**LOC107911974, Actin-depolymerizing factor 10-like, Gossypium hirsutum [A0A1U8JYX9]**

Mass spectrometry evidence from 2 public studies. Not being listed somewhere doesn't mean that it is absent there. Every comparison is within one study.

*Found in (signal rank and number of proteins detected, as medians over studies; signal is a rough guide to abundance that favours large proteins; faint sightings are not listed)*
• mature pollen	rank 600 of 4400 (1 study)
• pollen	rank 310 of 810 (1 study)
• pollen, binucleate microspore stage	rank 2300 of 4500 (1 study)